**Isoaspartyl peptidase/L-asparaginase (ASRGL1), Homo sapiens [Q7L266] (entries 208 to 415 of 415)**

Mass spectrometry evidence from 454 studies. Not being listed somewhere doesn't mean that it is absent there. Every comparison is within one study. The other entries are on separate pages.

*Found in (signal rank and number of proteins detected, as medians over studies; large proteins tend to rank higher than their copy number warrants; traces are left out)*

- PLB-985 cells; no. 3600 of 5900 (1 study)
- BT-474 cells; no. 3500 of 5600 (1 study)
- Hep3B2.1-7 cells; no. 3900 of 6600 (1 study)
- SKM-1 cells; no. 3700 of 6000 (1 study)
- Caco-2 cells (Homo sapiens with Severe acute respiratory syndrome coronavirus 2); no. 3700 of 6100 (2 studies, 3200 to 4200)
- 1321N1 cells; no. 5000 of 11000 (1 study)
- lung tumor; no. 3900 of 6600 (3 studies, 3300 to 4600)
- pelvis; no. 3600 of 5400 (1 study)
- Calu-3 cells (Homo sapiens with Severe acute respiratory syndrome coronavirus 2); no. 4200 of 7400 (3 studies, 3900 to 4800)
- SUM159PT cells; no. 3600 of 5600 (1 study)
- synovial membrane; no. 4000 of 7000 (1 study)
- vertebra; no. 3700 of 5700 (1 study)
- H460 cells; no. 4000 of 6500 (1 study)
- melanoma cells; no. 4200 of 7400 (1 study)
- A549-hACE2 cells; no. 4000 of 6700 (1 study)
- SH-SY5Y cells; no. 4300 of 7500 (8 studies, middle half 3600 to 4500)
- colon organoids; no. 4300 of 7500 (1 study)
- Calu-3 cells; no. 4300 of 7400 (2 studies, 3900 to 4600)
- LS180 cells; no. 5200 of 11000 (1 study)
- A549-hACE2 cells (Homo sapiens with Severe acute respiratory syndrome coronavirus 2); no. 4100 of 6700 (1 study)
- Caco-2 cells; no. 3600 of 5200 (5 studies, 1500 to 4200)
- SNU-C5 cells (Homo sapiens with Escherichia coli); no. 4800 of 9100 (1 study)
- PC-3 cells; no. 4200 of 6900 (3 studies, 4000 to 4600)
- SNU-C5 cells; no. 4500 of 8000 (1 study)
- leukemic stem/progenitor cells; no. 4400 of 7800 (1 study)
- U2OS cells; no. 4500 of 8000 (4 studies, 2900 to 5400)
- stem cell-derived cerebral organoids; no. 3800 of 5600 (1 study)
- MCF7 cells; no. 4300 of 6900 (8 studies, middle half 3600 to 4500)
- vertebra bone marrow; no. 3800 of 5400 (1 study)
- iPSC-derived cardiomyocytes; no. 5400 of 11000 (1 study)
- SW480 cells; no. 4800 of 8500 (3 studies, 4600 to 4800)
- brain endothelial cells; no. 4800 of 8500 (1 study)
- aortic endothelial cells; no. 4800 of 8600 (1 study)
- SK-MEL-2 cells; no. 4700 of 8000 (1 study)
- HT-29 cells; no. 5000 of 9100 (3 studies, 3800 to 5700)
- NCI-H1568 cells; no. 4500 of 7200 (1 study)
- blood outgrowth endothelial cells; no. 4900 of 8300 (1 study)
- induced pluripotent stem cells; no. 4800 of 8000 (6 studies, 1200 to 6100)
- Mono-Mac-6 cells; no. 4200 of 6000 (1 study)
- lentoid bodies; no. 5000 of 8700 (1 study)
- Huh7 cells (Homo sapiens with SARS coronavirus); no. 4400 of 6500 (1 study)
- foreskin fibroblasts; no. 5200 of 9000 (1 study)
- SNU-423 cells; no. 4500 of 6600 (1 study)
- MV4-11 cells; no. 4700 of 7400 (1 study)
- SW620 cells; no. 4900 of 7900 (1 study)
- iPSC-derived midbrain progenitor cells; no. 4600 of 6700 (1 study)
- iPSC-derived astrocytes (Homo sapiens with JC polyomavirus); no. 5000 of 7600 (1 study)
- A375 cells; no. 5300 of 8500 (2 studies, 5000 to 5500)
- Mast97 cells; no. 5400 of 8700 (1 study)
- NCI-H929 cells; no. 5400 of 8500 (1 study)
- KCNR cells; no. 5500 of 8700 (1 study)
- MEL202 R625G-DEG cells; no. 5300 of 7900 (1 study)
- iPSC-derived macrophages; no. 5800 of 9100 (1 study)
- HT-1080 cells; no. 5500 of 8200 (1 study)
- OPM-2 cells; no. 5500 of 8100 (1 study)
- D283 Med cells; no. 6100 of 9600 (1 study)
- embryoid bodies; no. 6200 of 9500 (1 study)
- JJN-3 cells; no. 5900 of 8400 (1 study)

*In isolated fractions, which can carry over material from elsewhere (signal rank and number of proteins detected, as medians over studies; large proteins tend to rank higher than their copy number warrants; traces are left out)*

- hippocampus, lysis buffer extract; no. 180 of 4300 (1 study)
- hippocampus, RIPA buffer extract; no. 390 of 4200 (1 study)
- angular gyrus, sarkosyl-insoluble fraction; no. 530 of 7500 (1 study)
- Brodmann area 39 cortex, sarkosyl-insoluble fraction; no. 320 of 1200 (1 study)
- seminal plasma, extracellular vesicles; no. 500 of 2200 (1 study)
- substantia nigra, neuromelanin granules; no. 470 of 1800 (1 study)
- HCC4018 cells, culture medium; no. 440 of 1500 (1 study)
- frontal cortex, aggregate-depleted supernatant; no. 460 of 1500 (1 study)
- retina, lysis buffer extract; no. 800 of 4400 (1 study)
- white matter, extracellular vesicles; no. 710 of 3500 (1 study)
- spinal cord, synaptoneurosomes; no. 930 of 5500 (1 study)
- nasal epithelial cells, mucus; no. 1000 of 4000 (1 study)
- naive pluripotent stem cells, chromatin; no. 1600 of 5600 (1 study)

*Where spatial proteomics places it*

- cytosol; HEK293 cells, iNeurons

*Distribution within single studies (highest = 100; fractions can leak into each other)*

- prostate cancer cell lines 100, endometrium cancer cell lines 79, ovary cancer cell lines 52, liver cancer cell lines 52, down to pleura cancer cell lines 13
- CAL-51 cells 100, HCC1143 cells 27, HCC38 cells 23, MCF7 cells 15, down to T47D cells 9
- MDA-MB-468 cells 100, HCC1599 cells 83, HCC2157 cells 69, SUM185PE cells 69, down to BT-549 cells 35
- embryoid bodies 100, embryonic stem cells 62, foreskin fibroblasts 34
- PL-21 cells 100, MM1 cells 94, SKM-1 cells 49, PLB-985 cells 47, down to EOL-1 cells 4
- A3 cells 100, MOLT-4 cells 83, MOLT-3 cells 77, MOLT-17 cells 66, down to COG-LL-394h cells 5
- COR-L24 cells 100, TT cells 60, KYSE-270 cells 3
- Jurkat cells 100, HEK293T cells 58, SK-N-AS cells 22, CAL-33 cells 22
- HEK293T cells 100, HCT116 cells 90, U2OS cells 62, RPE1 cells 21
- HuH-6 cells 100, PH5CH hepatocytes 47, Hep3B cells 42, Huh7 cells 35, down to SNU-182 cells 13
- Huh-6 cells 100, PH5CM-LTb1 cells 64, PH5CH cells 47, Hep3B cells 42, down to SNU-182 cells 13
- IGROV1 cells 100, KURAMOCHI cells 46, SK-OV-3 cells 43, NIH:OVCAR-3 cells 19, down to CaOV3 cells 11
- fractions of neural stem cells: cytosol 100, whole 69, nucleus 19
- NOMO-1 cells 100, K562 cells 48

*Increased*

- 22Rv1 prostate cancer cells vs benign RWPE-1 cells, both in MEM — human 22Rv1 prostate cancer cells vs human RWPE-1 benign prostate epithelial cells — 6.9-fold (n=3)
- ITM2B knockdown vs control — migrasomes purified from human 786-O renal carcinoma cells — 1.7-fold (n=3)
- SARS-CoV-2 infection (24 h) vs mock — human Calu-3 cells — 1.5-fold (n=3)
- day 43 vs day 0 of differentiation — human cerebral organoids derived from stem cells — 1.4-fold (n=4)
- day 70 vs day 0 of differentiation — human cerebral organoids derived from stem cells — 1.6-fold (n=4)
- day 120 vs day 0 of differentiation — human cerebral organoids derived from stem cells — 1.6-fold (n=4)
- cortical organoids (IDMA medium) vs undifferentiated iPSCs — 10-week cortical organoids differentiated from human induced pluripotent stem cells vs human induced pluripotent stem cells (UCLiOO017-A-1 line) — 4.3-fold (n=3)
- cortical organoids (BrainPhys medium) vs undifferentiated iPSCs — 10-week cortical organoids differentiated from human induced pluripotent stem cells vs human induced pluripotent stem cells (UCLiOO017-A-1 line) — 4.2-fold (n=3)
- 14 days of differentiation (PBS) vs undifferentiated — human neural stem cells differentiated in culture for 14 days vs human neural stem cells in culture — 1.8-fold (n=3)
- 30 days of differentiation vs undifferentiated stem cells — human neocortex-derived neuroepithelial stem cell cultures — 4-fold (n=3)
- 60 days of differentiation vs undifferentiated stem cells — human neocortex-derived neuroepithelial stem cell cultures — 2.7-fold (n=3)
- 90 days of differentiation vs undifferentiated stem cells — human neocortex-derived neuroepithelial stem cell cultures — 5.2-fold (n=3)
- 120 days of differentiation vs undifferentiated stem cells — human neocortex-derived neuroepithelial stem cell cultures — 2.4-fold (n=2)
- embryoid body differentiation vs undifferentiated stem cells — embryoid bodies differentiated from human H9 embryonic stem cells vs human H9 embryonic stem cells — 1.6-fold (n=3)
- gefitinib-resistant HCC827/GR vs parental HCC827 — human HCC827 lung adenocarcinoma cells — 6.1-fold (n=3)
- day 12 of hepatogenic differentiation vs day 0 undifferentiated — human induced pluripotent stem cells undergoing hepatogenic differentiation — 3.3-fold (n=4)
- day 12 of HC3X differentiation vs day 0 undifferentiated — human induced pluripotent stem cells undergoing hepatogenic differentiation — 9.6-fold (n=4)
- day 20 of HC3X differentiation vs day 0 undifferentiated — human induced pluripotent stem cells undergoing hepatogenic differentiation — 10-fold (n=4)
- HNF4A DNA-binding domain deletion vs wild type, at day 9 — hepatic progenitor cells (day 9 of differentiation) derived from human embryonic stem cells — 2-fold (n=4)
- HNF4A SUMO consensus motif mutant (K365R, D367A) vs wild type, at day 9 — hepatic progenitor cells (day 9 of differentiation) derived from human embryonic stem cells — 1.7-fold (n=4)
- sodium butyrate (0.5 mM, 5 days) vs undifferentiated — human HL-60 clone 15 cells — 1.7-fold (n=4)
- sodium butyrate plus IL-5 (5 days) vs undifferentiated — human HL-60 clone 15 cells — 1.7-fold (n=4)
- induced hepatocytes vs iPSCs, both control — induced hepatocytes differentiated from human iPSCs in culture vs human induced pluripotent stem cells — quantified only in iHep control (n=5)
- Ngn2-induced neurons (18 days) vs hiPSCs — human hiPSC-derived Ngn2-induced neurons vs human hiPSCs — 3.1-fold (n=2)
- day 1 vs day 0 of neuronal differentiation — H9 human embryonic stem cells differentiating into induced neurons by NGN2 induction — 1.6-fold (n=2)
- day 2 vs day 0 of neuronal differentiation — H9 human embryonic stem cells differentiating into induced neurons by NGN2 induction — 2.3-fold (n=2)
- day 4 vs day 0 of neuronal differentiation — H9 human embryonic stem cells differentiating into induced neurons by NGN2 induction — 1.8-fold (n=2)
- day 6 vs day 0 of neuronal differentiation — H9 human embryonic stem cells differentiating into induced neurons by NGN2 induction — 2.2-fold (n=2); this study has 3 more such comparisons
- 9 days of differentiation vs undifferentiated iPSCs — human iPSC-derived NGN2-induced glial-free excitatory neurons (igNeurons) differentiated from iPSCs — 2.8-fold (n=3)
- day 40 neurons vs undifferentiated iPSCs — human iPSC-derived NGN2-induced glial-free excitatory neurons (igNeurons) differentiated from iPSCs — 3.6-fold (n=3)
- day 14 of neuronal induction vs undifferentiated iPSCs — human iPSC-derived cells carrying doxycycline-inducible NGN2, cultured feeder-free — 2.3-fold (n=3)
- iPSC 201B7 vs parental dermal fibroblasts — human induced pluripotent stem cells 201B7 vs human dermal fibroblasts HDF1388 in culture — quantified only in iPSC (n=3)
- JC polyomavirus infection (day 28) vs mock infection — small extracellular vesicles from the supernatant of human iPSC-derived astrocytes — quantified only in JCPyV D28 (n=4)
- day 7 of neuronal differentiation vs undifferentiated iPSCs — human KOLF2.1J iPSCs differentiated into neurons in culture — 1.5-fold (n=5)
- day 10 of neuronal differentiation vs undifferentiated iPSCs — human KOLF2.1J iPSCs differentiated into neurons in culture — 2.1-fold (n=5)
- day 14 of neuronal differentiation vs undifferentiated iPSCs — human KOLF2.1J iPSCs differentiated into neurons in culture — 2.7-fold (n=5)
- day 21 of neuronal differentiation vs undifferentiated iPSCs — human KOLF2.1J iPSCs differentiated into neurons in culture — 3.2-fold (n=5)
- day 28 of neuronal differentiation vs undifferentiated iPSCs — human KOLF2.1J iPSCs differentiated into neurons in culture — 3.2-fold (n=5)
- day 1 vs day 0 of doxycycline-induced NGN3 differentiation — human NGN3-inducible iPSC-derived neurons (NGN3m line) differentiated in culture — 2.3-fold (n=3)
- day 3 vs day 0 of doxycycline-induced NGN3 differentiation — human NGN3-inducible iPSC-derived neurons (NGN3m line) differentiated in culture — 2.6-fold (n=3)
- day 9 of differentiation vs day 0 iPSCs — human Ff-I01 iPSCs differentiated into hepatocyte-like cells in 2D culture — 1.5-fold (n=3)
- day 11 of differentiation vs day 0 iPSCs — human Ff-I01 iPSCs differentiated into hepatocyte-like cells in 2D culture — 1.9-fold (n=3)
- day 13 of differentiation vs day 0 iPSCs — human Ff-I01 iPSCs differentiated into hepatocyte-like cells in 2D culture — 1.7-fold (n=3)
- day 17 of differentiation vs day 0 iPSCs — human Ff-I01 iPSCs differentiated into hepatocyte-like cells in 2D culture — 2.6-fold (n=2)
- day 21 of differentiation vs day 0 iPSCs — human Ff-I01 iPSCs differentiated into hepatocyte-like cells in 2D culture — 7-fold (n=3)
- LNCaP prostate cancer cells vs benign RWPE-1 cells, both in MEM — human LNCaP prostate cancer cells vs human RWPE-1 benign prostate epithelial cells — 6-fold (n=3)
- 10 nM R1881 vs ethanol vehicle — human LNCaP cells grown in charcoal-stripped serum medium — 5.6-fold (n=3)
- day 15 of differentiation vs day 0, wild type — human LUHMES cells differentiated towards neurons in culture — quantified only in WT day 15 (n=3)
- PMA (96 h) vs untreated — human MO3.13 oligodendroglial cell line — 2.4-fold (n=3)
- DOT1L inhibitor plus EZH2 inhibitor vs DMSO — human OCI-Ly18 diffuse large B cell lymphoma cells — 1.6-fold (n=4)
- EZH2 inhibitor vs DMSO — human OCI-Ly8 diffuse large B cell lymphoma cells — 1.5-fold (n=4)
- RMC-7977 (168 h) vs DMSO — human PANC-1 pancreatic cancer cells — 2-fold (n=3)
- PC3 prostate cancer cells vs benign RWPE-1 cells, both in MEM — human PC3 prostate cancer cells vs human RWPE-1 benign prostate epithelial cells — 2.9-fold (n=3)
- fragile X syndrome vs control — neurons differentiated from human pluripotent stem cells — 1.5-fold (n=4)
- miR-143 mimic vs scrambled control miRNA — primary human retinal endothelial cells — 2.2-fold (n=4)
- differentiated vs undifferentiated, wild type — human SH-SY5Y neuroblastoma cells — 2.1-fold (n=3)
- KSR1 knockout vs parental — human SK-MEL-239 BRAF V600E melanoma cells — 2.4-fold (n=3)
- 4 days vs 0 min of differentiation — human pluripotent stem cells differentiating into cerebral organoids — 1.4-fold (n=4)
- 8 days vs 0 min of differentiation — human pluripotent stem cells differentiating into cerebral organoids — 2-fold (n=4)
- semantic dementia vs non-demented controls — laser-microdissected grey matter of temporal cortex from human post-mortem brain — 1.6-fold (n=22)
- early-onset Alzheimer's disease vs age-matched cognitively unimpaired younger controls — post-mortem middle temporal lobe grey matter from human donors — 3.3-fold (n=11)
- late-onset Alzheimer's disease vs age-matched cognitively unimpaired older controls — post-mortem middle temporal lobe grey matter from human donors — 1.6-fold (n=31)
- 10 µM L41 (72 h) vs untreated — human U251 glioblastoma cells — 2.2-fold (n=3)
- DON vs untreated — human U937 promonocytic cells — 1.3-fold (n=3)
- 1 nM R1881 for 28 h vs DMSO — human VCaP prostate cancer cells after 2 days in hormone-deprived medium — 1.5-fold (n=3)

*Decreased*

- PTGES3 CRISPRi knockdown vs control sgRNA — human 22Rv1 prostate cancer cells expressing CRISPRi — 2-fold (n=3)
- differentiated cells vs stem cells — differentiated epithelial cells of human colon organoids grown in vitro vs stem cells of human colon organoids grown in vitro — 2-fold (n=3)
- polychromatophilic stage vs late basophilic stage — FACS-sorted erythroid cells from in vitro differentiation of human CD34+ hematopoietic stem and progenitor cells — 4.2-fold (n=4)
- invasive carcinoma vs FOXJ1-negative epithelium — laser-microdissected epithelial cells from human fallopian tube lesions and high-grade serous carcinoma — 2.1-fold (n=6)
- chronic heat stress 39 °C for 4 days vs 37 °C, wild type — human HEK293T cells — 1.8-fold (n=3)
- cPDS vs untreated — human HEK293T cells — 1.5-fold (n=5)
- MG132 vs DMSO in complete medium — human HEK293T cells — 1.6-fold (n=4)
- MG132 vs DMSO in cysteine-free medium — human HEK293T cells — 1.9-fold (n=4)
- narciclasine (24 h) vs DMSO — human HMC3 microglial cells — 2.2-fold (n=3)
- 10 µM DUBTAC A1 (48 h) vs DMSO — human Huh7 cells — 1.9-fold (n=3)
- day 17 of differentiation vs day 0 — human induced pluripotent stem cells differentiated into keratinocytes in culture — 2.6-fold (n=5)
- day 5 vs day 3 of doxycycline-induced NGN3 differentiation — human NGN3-inducible iPSC-derived neurons (NGN3m line) differentiated in culture — 1.9-fold (n=3)
- chronic BRAF-inhibitor resistant vs parental, both DMSO-treated — human K029A melanoma cells — 6-fold (n=3)
- imatinib-resistant ImR vs parental K562, both drug-free — human K562 chronic myeloid leukemia cells and their imatinib-resistant derivative ImR — 2.4-fold (n=4)
- chromophobe renal cell carcinoma tumour vs adjacent healthy kidney tissue — adjacent non-tumour kidney tissue from patients with chromophobe renal cell carcinoma — quantified only in healthy kidney (n=10)
- lung tumor vs normal tumor-adjacent tissue — lung tissue of non-small cell lung cancer patients — 1.6-fold (n=25)
- squamous cell carcinoma vs adenocarcinoma — early-stage non-small cell lung cancer tumours — 1.4-fold (n=32)
- M1 macrophages vs monocytes — monocyte-derived myeloid cells from healthy human blood donors vs monocytes from healthy human blood donors — 3-fold (n=3)
- M2 macrophages vs monocytes — monocyte-derived myeloid cells from healthy human blood donors vs monocytes from healthy human blood donors — 3.2-fold (n=3)
- long-term estrogen-deprived (LTED) vs parental, both serum-starved and unstimulated — human MCF7 breast cancer cells — 3.5-fold (n=3)
- tamoxifen-resistant (TAMR) vs parental, both serum-starved and unstimulated — human MCF7 breast cancer cells — 4.3-fold (n=3)
- long-term estrogen-deprived (LTED) cells in their own estrogen-free medium vs parental cells in normal medium — human MCF7 breast cancer cells — 3.8-fold (n=3)
- tamoxifen-resistant (TAMR) cells with 4-hydroxytamoxifen vs parental cells in normal medium — human MCF7 breast cancer cells — quantified only in parental (n=3)
- long-term estrogen deprivation vs parental regular medium — human MCF7 breast cancer cells — 2.6-fold (n=3)
- M1 polarization (LPS + IFN-gamma) vs M2 polarization (IL-4 + IL-13) — in vitro polarized macrophages derived from blood monocytes of healthy donors — 2.4-fold (n=3)
- high-grade serous carcinoma vs endometrioid carcinoma — freshly frozen ovarian tumour tissue from patients — 14-fold (n=10)
- castration-resistant VCaP-CR vs hormone-naive VCaP tumours — orthotopic tumours from human VCaP prostate cancer cells grown in the prostate of male nude mice — 2.9-fold (n=3)
- JNJ-64619178 plus indisulam (96 h) vs DMSO — human PSN1 pancreatic cancer cells — 1.6-fold (n=8)
- day 8 vs day 0 of neuronal induction, 2D culture — human ReNcell neural stem cells differentiated into neurons — 1.4-fold (n=2)
- day 18 vs day 0 of neuronal induction, 2D culture — human ReNcell neural stem cells differentiated into neurons — 1.5-fold (n=2)
- hypospermatogenesis vs obstructive azoospermia with normal spermatogenesis — formalin-fixed paraffin-embedded testis biopsies from men with azoospermia — 1.6-fold (n=9)
- Sertoli cell only syndrome vs obstructive azoospermia with normal spermatogenesis — formalin-fixed paraffin-embedded testis biopsies from men with azoospermia — 2.6-fold (n=9)
- 2% DMSO vs N2B27 medium without DMSO — human naive pluripotent stem cells differentiated in 2D culture toward trophectoderm — 2.1-fold
- TBXT-inhibiting DARPin D4 vs control DARPin E3_5, both with non-targeting sgRNA — human UM-Chor1 chordoma cells expressing Cas9 — 2.3-fold (n=3)
- TBXT-inhibiting DARPin D4 vs control DARPin E3_5, both with IGFBP3 knockout — human UM-Chor1 chordoma cells expressing Cas9 — 1.9-fold (n=3)
- reconditioning with whole blood vs decellularized — tissue-engineered human veins — 3.3-fold (n=15)

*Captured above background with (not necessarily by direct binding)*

- RAF1 catalytic domain-TurboID vs GFP-TurboID, both in full medium — streptavidin pull-downs of biotinylated proteins from human cells with doxycycline-inducible TurboID fusions — 3.2-fold (n=3)
- RAF1 catalytic domain-TurboID vs GFP-TurboID, both amino acid starved for 30 min — streptavidin pull-downs of biotinylated proteins from human cells with doxycycline-inducible TurboID fusions — 2.5-fold (n=3)

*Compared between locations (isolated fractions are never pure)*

- embryonal carcinoma cells vs foreskin fibroblasts — Homo sapiens — quantified only in EC cells (n=3)
- blood outgrowth endothelial cells vs umbilical vein endothelial cells, both untreated — Homo sapiens — 2.1-fold lower (n=3)
- density fraction 4 (endo-lysosomal-enriched EVs) vs fraction 1 (plasma membrane-enriched EVs) — extracellular vesicles isolated by density gradient from postmortem brain tissue of individuals with Alzheimer's disease — 2.2-fold lower (n=8)
- density fraction 7 (mitochondria-enriched EVs) vs fraction 4 (endo-lysosomal-enriched EVs) — extracellular vesicles isolated by density gradient from postmortem brain tissue of individuals with Alzheimer's disease — 1.7-fold lower (n=8)
- density fraction 8 vs fraction 1 — extracellular vesicles isolated by density gradient from postmortem brain tissue of individuals with Alzheimer's disease — 2-fold lower (n=5)
- isolated cerebral vessels vs bulk cortical tissue — cortical brain tissue of healthy adult humans — 16-fold lower (n=4)
- foreskin fibroblasts vs H9 embryonic stem cells — Homo sapiens — 1.8-fold lower (n=3)
- immortalized HCMEC/D3 cells vs primary HBMVEC — Homo sapiens — 2.3-fold lower (n=3)
- nuclear fraction vs cytoplasmic fraction — Homo sapiens HEK293F cells — quantified only in cytoplasm input (n=4)
- HLE cells vs PH5CH hepatocytes — Homo sapiens — 2.1-fold lower (n=3)
- KURAMOCHI vs OVSAHO cells — Homo sapiens — 4.1-fold higher (n=6)
- KURAMOCHI vs NIHOVCAR3 cells — Homo sapiens — 2.5-fold higher (n=6)
- KURAMOCHI vs CAOV3 cells — Homo sapiens — 3.7-fold higher (n=6)
- nucleus vs whole cell input — human neural stem cells — 3.2-fold lower (n=4)
- nucleus vs cytosol — human neural stem cells — 4.8-fold lower (n=4)
- PC3 vs 22RV1 cells, both vehicle controls in full medium — Homo sapiens — 2.5-fold lower (n=2)

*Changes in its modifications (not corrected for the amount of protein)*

- K155 acetylation (Q7L266): HDAC3 knockout with catalytically inactive HDAC3 vs wild type — human HAP1 cells — 2.2-fold lower (n=3)
- K159 acetylation (Q7L266): HDAC3 knockout with catalytically inactive HDAC3 vs wild type — human HAP1 cells — 1.8-fold lower (n=3)
- K164 acetylation (Q7L266): HDAC3 knockout with catalytically inactive HDAC3 vs wild type — human HAP1 cells — 1.7-fold lower (n=3)